PSMD6 – 26S proteasome non-ATPase regulatory subunit 6 in Gallus gallus [A0A8V0Z6E1]

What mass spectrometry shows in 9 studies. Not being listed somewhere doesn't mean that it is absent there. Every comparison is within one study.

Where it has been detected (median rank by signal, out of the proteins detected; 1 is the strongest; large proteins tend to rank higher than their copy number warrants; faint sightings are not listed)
skeletal muscle	#220 of 1000 (1 study)
DT40 cells	#510 of 5100 (2 studies, 390 to 630)
chondrogenic micromass culture	#590 of 5900 (1 study)
brain	#660 of 6300 (1 study)
liver	#560 of 3300 (2 studies, 310 to 800)
midbrain	#750 of 5800 (1 study)
embryonic fibroblasts	#760 of 2300 (1 study)
breast muscle	#670 of 1300 (1 study)